# PC 38:9

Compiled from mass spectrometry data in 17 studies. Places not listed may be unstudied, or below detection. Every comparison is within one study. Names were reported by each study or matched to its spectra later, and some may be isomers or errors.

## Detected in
  blood plasma (Homo sapiens): 4 studies
  blood serum (Homo sapiens): 3 studies
  kidney (Mus musculus): 2 studies
  skeletal muscle (Danio rerio): 1 study
  Huh-7 Lok cells (Homo sapiens): 1 study
  MIA PaCa-2 cells (Homo sapiens): 1 study
  retina (Mus musculus): 1 study
  sciatic nerve (Mus musculus): 1 study
  blood plasma (Mus musculus): 1 study
  skeletal muscle (Mus musculus): 1 study
  heart (Mus musculus): 1 study
  blood plasma (Rattus norvegicus): 1 study
  supraspinatus muscle (Rattus norvegicus): 1 study
  distal colon (Rattus norvegicus): 1 study

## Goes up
  fish oil vs no fish oil, without tumor [distal colon of rats]: 3.8-fold (n=3)
  fish oil vs no fish oil, with tumor [distal colon of rats]: 3.4-fold (n=3)